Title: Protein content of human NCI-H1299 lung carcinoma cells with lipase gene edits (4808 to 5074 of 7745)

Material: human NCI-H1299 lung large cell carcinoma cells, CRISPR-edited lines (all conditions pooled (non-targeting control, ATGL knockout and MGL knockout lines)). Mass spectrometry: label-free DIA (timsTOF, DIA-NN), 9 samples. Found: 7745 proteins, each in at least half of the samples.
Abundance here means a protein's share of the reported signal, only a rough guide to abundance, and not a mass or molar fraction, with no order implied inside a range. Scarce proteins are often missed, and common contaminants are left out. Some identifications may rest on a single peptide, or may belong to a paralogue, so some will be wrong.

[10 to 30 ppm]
Mitochondrial potassium channel ATP-binding subunit (ABCB8) [Q9NUT2]; Multidrug resistance-associated protein 1 (ABCC1) [P33527]; Actin-related protein 8 (ACTR8) [Q9H981]; Protein argonaute-1 (AGO1) [Q9UL18]; A-kinase anchor protein 10, mitochondrial (AKAP10) [O43572]; DNA oxidative demethylase ALKBH2 (ALKBH2) [Q6NS38]; E3 ubiquitin-protein ligase AMFR (AMFR) [Q9UKV5]; Anaphase-promoting complex subunit 2 (ANAPC2) [Q9UJX6]; Ankyrin repeat and LEM domain-containing protein 2 (ANKLE2) [Q86XL3]; AP-5 complex subunit beta-1 (AP5B1) [Q2VPB7]; MICOS complex subunit MIC27 (APOOL) [Q6UXV4]; Aprataxin (APTX) [Q7Z2E3]; Cotranscriptional regulator ARB2A (ARB2A) [Q8WUF8]; ADP-ribosylation factor GTPase-activating protein 3 (ARFGAP3) [Q9NP61]; Brefeldin A-inhibited guanine nucleotide-exchange protein 3 (ARFGEF3) [Q5TH69]; Rho guanine nucleotide exchange factor 18 (ARHGEF18) [Q6ZSZ5]; ADP-ribosylation factor-like protein 8A (ARL8A) [Q96BM9]; Activating signal cointegrator 1 complex subunit 1 (ASCC1) [Q8N9N2]; Autophagy-related protein 2 homolog B (ATG2B) [Q96BY7].
Beta-1,4-galactosyltransferase 5 (B4GALT5) [O43286]; Bcl-2 homologous antagonist/killer (BAK1) [Q16611]; Ubiquitin carboxyl-terminal hydrolase BAP1 (BAP1) [Q92560]; BCL2/adenovirus E1B 19 kDa protein-interacting protein 2 (BNIP2) [Q12982]; BLOC-1-related complex subunit 6 (BORCS6) [Q96GS4]; BLOC-1-related complex subunit 7 (BORCS7) [Q96B45]; Fanconi anemia group J protein (BRIP1) [Q9BX63]; Complement C4-A (C4A) [P0C0L4]; UPF0461 protein C5orf24 (C5orf24) [Q7Z6I8]; Cullin-associated NEDD8-dissociated protein 2 (CAND2) [O75155]; Cytosolic arginine sensor for mTORC1 subunit 2 (CASTOR2) [A6NHX0]; G1/S-specific cyclin-D1 (CCND1) [P24385]; Membrane cofactor protein (CD46) [P15529]; CD99 antigen (CD99) [P14209]; Cdc42 effector protein 2 (CDC42EP2) [O14613]; Cyclin-dependent kinase 8 (CDK8) [P49336]; Centromere protein V (CENPV) [Q7Z7K6]; Cingulin (CGN) [Q9P2M7]; Mitochondrial intermembrane space import and assembly protein 40 (CHCHD4) [Q8N4Q1].
Chitinase domain-containing protein 1 (CHID1) [Q9BWS9]; Charged multivesicular body protein 4c (CHMP4C) [Q96CF2]; Cholinephosphotransferase 1 (CHPT1) [Q8WUD6]; Chromosome transmission fidelity protein 8 homolog (CHTF8) [P0CG13]; Dual specificity protein kinase CLK3 (CLK3) [P49761]; Bis(monoacylglycero)phosphate synthase CLN5 (CLN5) [O75503]; Contactin-associated protein 1 (CNTNAP1) [P78357]; Cytochrome c oxidase assembly factor 4 homolog, mitochondrial (COA4) [Q9NYJ1]; Ubiquinone biosynthesis O-methyltransferase, mitochondrial (COQ3) [Q9NZJ6]; Atypical kinase COQ8B, mitochondrial (COQ8B) [Q96D53]; Protein cereblon (CRBN) [Q96SW2]; CREB-regulated transcription coactivator 1 (CRTC1) [Q6UUV9]; Casein kinase I isoform gamma-3 (CSNK1G3) [Q9Y6M4]; CBP80/20-dependent translation initiation factor (CTIF) [O43310]; Pre-mRNA-splicing factor CWC25 homolog (CWC25) [Q9NXE8]; Coxsackievirus and adenovirus receptor (CXADR) [P78310]; CXXC-type zinc finger protein 1 (CXXC1) [Q9P0U4]; Cytohesin-3 (CYTH3) [O43739]; D-2-hydroxyglutarate dehydrogenase, mitochondrial (D2HGDH) [Q8N465].
mRNA-decapping enzyme 1B (DCP1B) [Q8IZD4]; Dynactin subunit 5 (DCTN5) [Q9BTE1]; L-xylulose reductase (DCXR) [Q7Z4W1]; ATP-dependent RNA helicase DDX19B (DDX19B) [Q9UMR2]; Dehydrodolichyl diphosphate synthase complex subunit DHDDS (DHDDS) [Q86SQ9]; DIS3-like exonuclease 1 (DIS3L) [Q8TF46]; Disks large-associated protein 4 (DLGAP4) [Q9Y2H0]; Distal membrane-arm assembly complex protein 2 (DMAC2) [Q9NW81]; UDP-N-acetylglucosamine--dolichyl-phosphate N-acetylglucosaminephosphotransferase (DPAGT1) [Q9H3H5]; Protein C-mannosyl-transferase DPY19L1 (DPY19L1) [Q2PZI1]; Ribonuclease 3 (DROSHA) [Q9NRR4]; Desmoplakin (DSP) [P15924]; ER membrane protein complex subunit 10 (EMC10) [Q5UCC4]; Echinoderm microtubule-associated protein-like 2 (EML2) [O95834]; DNA excision repair protein ERCC-1 (ERCC1) [P07992]; Endoplasmic reticulum metallopeptidase 1 (ERMP1) [Q7Z2K6]; Separin (ESPL1) [Q14674]; Electron transfer flavoprotein-ubiquinone oxidoreductase, mitochondrial (ETFDH) [Q16134]; Exocyst complex component 6B (EXOC6B) [Q9Y2D4].
Fanconi anemia core complex-associated protein 24 (FAAP24) [Q9BTP7]; Protein FAM83G (FAM83G) [A6ND36]; Fanconi anemia group A protein (FANCA) [O15360]; FAST kinase domain-containing protein 1, mitochondrial (FASTKD1) [Q53R41]; F-box only protein 11 (FBXO11) [Q86XK2]; F-box only protein 28 (FBXO28) [Q9NVF7]; Adrenodoxin, mitochondrial (FDX1) [P10109]; FAD synthase (FLAD1) [Q8NFF5]; Folliculin (FLCN) [Q8NFG4]; Fucose-1-phosphate guanylyltransferase (FPGT) [O14772]; Protein FRA10AC1 (FRA10AC1) [Q70Z53]; FERM domain-containing protein 8 (FRMD8) [Q9BZ67]; Tissue alpha-L-fucosidase (FUCA1) [P04066]; N-acetylgalactosaminyltransferase 7 (GALNT7) [Q86SF2]; GAS2-like protein 3 (GAS2L3) [Q86XJ1]; Lysophospholipase D GDPD1 (GDPD1) [Q8N9F7]; Gem-associated protein 8 (GEMIN8) [Q9NWZ8]; Glucocorticoid modulatory element-binding protein 2 (GMEB2) [Q9UKD1]; Golgin subfamily A member 1 (GOLGA1) [Q92805].
Golgi integral membrane protein 4 (GOLIM4) [O00461]; EKC/KEOPS complex subunit GON7 (GON7) [Q9BXV9]; G protein-regulated inducer of neurite outgrowth 1 (GPRIN1) [Q7Z2K8]; GrpE protein homolog 2, mitochondrial (GRPEL2) [Q8TAA5]; General transcription factor IIE subunit 1 (GTF2E1) [P29083]; Glycogen [starch] synthase, muscle (GYS1) [P13807]; Histone deacetylase 3 (HDAC3) [O15379]; Hepatoma-derived growth factor-related protein 3 (HDGFL3) [Q9Y3E1]; Putative HLA class I histocompatibility antigen, alpha chain H (HLA-H) [P01893]; High mobility group protein 20A (HMG20A) [Q9NP66]; Homeobox protein Hox-B7 (HOXB7) [P09629]; Isocitrate dehydrogenase [NAD] subunit gamma, mitochondrial (IDH3G) [P51553]; Intraflagellar transport protein 122 homolog (IFT122) [Q9HBG6]; Phosphatidylinositide phosphatase SAC2 (INPP5F) [Q9Y2H2]; Integrator complex subunit 14 (INTS14) [Q96SY0]; Interferon regulatory factor 2-binding protein 1 (IRF2BP1) [Q8IU81]; Interferon-stimulated 20 kDa exonuclease-like 2 (ISG20L2) [Q9H9L3]; Histone acetyltransferase KAT8 (KAT8) [Q9H7Z6]; Kinesin-like protein KIF13B (KIF13B) [Q9NQT8].
Kin of IRRE-like protein 1 (KIRREL1) [Q96J84]; Kelch domain-containing protein 3 (KLHDC3) [Q9BQ90]; Histone-lysine N-methyltransferase 2D (KMT2D) [O14686]; Importin subunit alpha-6 (KPNA5) [O15131]; Dolichyl-diphosphooligosaccharide--protein glycosyltransferase subunit KCP2 (KRTCAP2) [Q8N6L1]; Trans-3-hydroxy-L-proline dehydratase (L3HYPDH) [Q96EM0]; Serine beta-lactamase-like protein LACTB, mitochondrial (LACTB) [P83111]; LIM domain kinase 1 (LIMK1) [P53667]; Hormone-sensitive lipase (LIPE) [Q05469]; Leucine-rich repeat-containing protein 41 (LRRC41) [Q15345]; Leucine-rich repeat-containing protein 42 (LRRC42) [Q9Y546]; LYR motif-containing protein 2 (LYRM2) [Q9NU23]; ADP-ribose glycohydrolase MACROD1 (MACROD1) [Q9BQ69]; Mitotic spindle assembly checkpoint protein MAD2B (MAD2L2) [Q9UI95]; Transcription factor MafF (MAFF) [Q9ULX9]; MANSC domain-containing protein 1 (MANSC1) [Q9H8J5]; Dual specificity mitogen-activated protein kinase kinase 7 (MAP2K7) [O14733]; Mediator of RNA polymerase II transcription subunit 6 (MED6) [O75586]; Protein-L-histidine N-pros-methyltransferase (METTL9) [Q9H1A3].
Lysosomal dipeptide transporter MFSD1 (MFSD1) [Q9H3U5]; Mitochondrial genome maintenance exonuclease 1 (MGME1) [Q9BQP7]; Mesoderm induction early response protein 1 (MIER1) [Q8N108]; Mixed lineage kinase domain-like protein (MLKL) [Q8NB16]; Multiple myeloma tumor-associated protein 2 (MMTAG2) [Q9BU76]; MORC family CW-type zinc finger protein 3 (MORC3) [Q14149]; Motile sperm domain-containing protein 2 (MOSPD2) [Q8NHP6]; M-phase phosphoprotein 8 (MPHOSPH8) [Q99549]; C-type mannose receptor 2 (MRC2) [Q9UBG0]; Small ribosomal subunit protein uS14m (MRPS14) [O60783]; Methionyl-tRNA formyltransferase, mitochondrial (MTFMT) [Q96DP5]; Phosphatidylinositol-3,5-bisphosphate 3-phosphatase MTMR14 (MTMR14) [Q8NCE2]; Methionine synthase reductase (MTRR) [Q9UBK8]; Mitotic-spindle organizing protein 2A (MZT2A) [Q6P582]; Nck-associated protein 5-like (NCKAP5L) [Q9HCH0]; Neuronal calcium sensor 1 (NCS1) [P62166]; Protein NEDD1 (NEDD1) [Q8NHV4]; NACHT, LRR and PYD domains-containing protein 2 (NLRP2) [Q9NX02]; tRNA (cytosine(72)-C(5))-methyltransferase NSUN6 (NSUN6) [Q8TEA1].
NTF2-related export protein 1 (NXT1) [Q9UKK6]; Protein odr-4 homolog (ODR4) [Q5SWX8]; 3-oxoacyl-[acyl-carrier-protein] synthase, mitochondrial (OXSM) [Q9NWU1]; Poly(ADP-ribose) glycohydrolase (PARG) [Q86W56]; Pre-B-cell leukemia transcription factor 2 (PBX2) [P40425]; Pericentrin (PCNT) [O95613]; Myomegalin (PDE4DIP) [Q5VU43]; PDZ and LIM domain protein 3 (PDLIM3) [Q53GG5]; Peroxisomal biogenesis factor 19 (PEX19) [P40855]; PHD finger protein 19 (PHF19) [Q5T6S3]; Phosphorylase b kinase gamma catalytic chain, liver/testis isoform (PHKG2) [P15735]; Phosphatidylinositol 4-kinase type 2-beta (PI4K2B) [Q8TCG2]; Phosphatidylinositol 4-kinase beta (PI4KB) [Q9UBF8]; Pleckstrin homology domain-containing family G member 2 (PLEKHG2) [Q9H7P9]; Phospholipid phosphatase 2 (PLPP2) [O43688]; Plexin-A1 (PLXNA1) [Q9UIW2]; PMS1 protein homolog 1 (PMS1) [P54277]; Patatin-like phospholipase domain-containing protein 6 (PNPLA6) [Q8IY17]; Podocalyxin (PODXL) [O00592].
Protein O-linked-mannose beta-1,2-N-acetylglucosaminyltransferase 1 (POMGNT1) [Q8WZA1]; Phosphopantothenate--cysteine ligase (PPCS) [Q9HAB8]; Protein phosphatase 1E (PPM1E) [Q8WY54]; Serine/threonine-protein phosphatase 2A 56 kDa regulatory subunit alpha isoform (PPP2R5A) [Q15172]; Lysosomal thioesterase PPT2 (PPT2) [Q9UMR5]; Protein kinase C epsilon type (PRKCE) [Q02156]; Presenilin-1 (PSEN1) [P49768]; Proteasome subunit beta type-8 (PSMB8) [P28062]; Homologous-pairing protein 2 homolog (PSMC3IP) [Q9P2W1]; 6-pyruvoyl tetrahydrobiopterin synthase (PTS) [Q03393]; Ras-related protein Rab-24 (RAB24) [Q969Q5]; Ras-related protein Rab-7L1 (RAB29) [O14966]; Ral GTPase-activating protein subunit beta (RALGAPB) [Q86X10]; Rhomboid-related protein 4 (RHBDD1) [Q8TEB9]; Rho-related GTP-binding protein RhoF (RHOF) [Q9HBH0]; RAD50-interacting protein 1 (RINT1) [Q6NUQ1]; E3 ubiquitin-protein ligase RNF169 (RNF169) [Q8NCN4]; E3 ubiquitin-protein ligase RNF185 (RNF185) [Q96GF1]; Ribonuclease P protein subunit p25 (RPP25) [Q9BUL9].
GTP-binding protein RAD (RRAD) [P55042]; Radical S-adenosyl methionine domain-containing protein 1, mitochondrial (RSAD1) [Q9HA92]; RING finger and SPRY domain-containing protein 1 (RSPRY1) [Q96DX4]; Replication termination factor 2 (RTF2) [Q9BY42]; Rotatin (RTTN) [Q86VV8]; RUN and FYVE domain-containing protein 2 (RUFY2) [Q8WXA3]; Retinoic acid receptor RXR-beta (RXRB) [P28702]; Myotubularin-related protein 5 (SBF1) [O95248]; Succinate dehydrogenase assembly factor 3, mitochondrial (SDHAF3) [Q9NRP4]; Sentrin-specific protease 1 (SENP1) [Q9P0U3]; SH2 domain-containing protein 5 (SH2D5) [Q6ZV89]; SH3 domain-binding protein 4 (SH3BP4) [Q9P0V3]; Serine/threonine-protein kinase SIK3 (SIK3) [Q9Y2K2]; Nucleotide exchange factor SIL1 (SIL1) [Q9H173]; NAD-dependent protein deacylase sirtuin-6 (SIRT6) [Q8N6T7]; Sulfate transporter (SLC26A2) [P50443]; Proton-coupled zinc antiporter SLC30A9, mitochondrial (SLC30A9) [Q6PML9]; Acetyl-coenzyme A transporter 1 (SLC33A1) [O00400]; Solute carrier family 66 member 3 (SLC66A3) [Q8N755].
Solute carrier family 67 member A1 (SLC67A1) [Q96BI1]; Pre-mRNA-splicing factor SLU7 (SLU7) [O95391]; Small acidic protein (SMAP) [O00193]; Telomerase-binding protein EST1A (SMG6) [Q86US8]; Sorting nexin-33 (SNX33) [Q8WV41]; Sorting nexin-7 (SNX7) [Q9UNH6]; Transcription factor SOX-9 (SOX9) [P48436]; Spastin (SPAST) [Q9UBP0]; Mitochondrial inner membrane m-AAA protease component paraplegin (SPG7) [Q9UQ90]; Single-stranded DNA-binding protein 4 (SSBP4) [Q9BWG4]; AMSH-like protease (STAMBPL1) [Q96FJ0]; StAR-related lipid transfer protein 13 (STARD13) [Q9Y3M8]; Stromal interaction molecule 1 (STIM1) [Q13586]; Syntaxin-16 (STX16) [O14662]; Syntaxin-binding protein 2 (STXBP2) [Q15833]; Sulfite oxidase, mitochondrial (SUOX) [P51687]; Nesprin-1 (SYNE1) [Q8NF91]; Synaptojanin-1 (SYNJ1) [O43426]; Transforming acidic coiled-coil-containing protein 2 (TACC2) [O95359].
Serine/threonine-protein kinase TAO2 (TAOK2) [Q9UL54]; Transcription elongation factor A protein-like 1 (TCEAL1) [Q15170]; Transcription elongation factor A protein-like 3 (TCEAL3) [Q969E4]; Tudor domain-containing protein 7 (TDRD7) [Q8NHU6]; Trans-Golgi network integral membrane protein 2 (TGOLN2) [O43493]; THAP domain-containing protein 11 (THAP11) [Q96EK4]; Mitochondrial import inner membrane translocase subunit Tim10 B (TIMM10B) [Q9Y5J6]; Tight junction protein 2 (TJP2) [Q9UDY2]; Transmembrane protein 179B (TMEM179B) [Q7Z7N9]; Transmembrane protein 192 (TMEM192) [Q8IY95]; Transmembrane protein 237 (TMEM237) [Q96Q45]; Dolichyl-diphosphooligosaccharide--protein glycosyltransferase subunit TMEM258 (TMEM258) [P61165]; TATA element modulatory factor (TMF1) [P82094]; Tumor necrosis factor receptor superfamily member 10A (TNFRSF10A) [O00220]; E3 ubiquitin-protein ligase TRIM21 (TRIM21) [P19474]; E3 ubiquitin-protein ligase TRIM4 (TRIM4) [Q9C037]; E3 ubiquitin-protein ligase TRIM58 (TRIM58) [Q8NG06]; Hamartin (TSC1) [Q92574]; tRNA-splicing endonuclease subunit Sen54 (TSEN54) [Q7Z6J9].
Transcription termination factor 1 (TTF1) [Q15361]; Thioredoxin domain-containing protein 15 (TXNDC15) [Q96J42]; 2-hydroxyacylsphingosine 1-beta-galactosyltransferase (UGT8) [Q16880]; Uridine phosphorylase 1 (UPP1) [Q16831]; Ubiquitin carboxyl-terminal hydrolase 36 (USP36) [Q9P275]; Vacuolar protein sorting-associated protein 41 homolog (VPS41) [P49754]; WD repeat domain phosphoinositide-interacting protein 3 (WDR45B) [Q5MNZ6]; Integrator complex assembly factor WDR73 (WDR73) [Q6P4I2]; WD repeat-containing protein 81 (WDR81) [Q562E7]; WD repeat, SAM and U-box domain-containing protein 1 (WDSUB1) [Q8N9V3]; Transcription factor YY2 (YY2) [O15391]; Zinc finger CCCH domain-containing protein 7A (ZC3H7A) [Q8IWR0]; Palmitoyltransferase ZDHHC13 (ZDHHC13) [Q8IUH4]; AN1-type zinc finger protein 5 (ZFAND5) [O76080]; Zinc finger matrin-type protein 2 (ZMAT2) [Q96NC0]; MYND-type zinc finger-containing chromatin reader ZMYND8 (ZMYND8) [Q9ULU4]; Zinc finger protein 512 (ZNF512) [Q96ME7]; Zinc finger protein 830 (ZNF830) [Q96NB3]; Box C/D snoRNA protein 1 (ZNHIT6) [Q9NWK9].
Protein zyg-11 homolog B (ZYG11B) [Q9C0D3].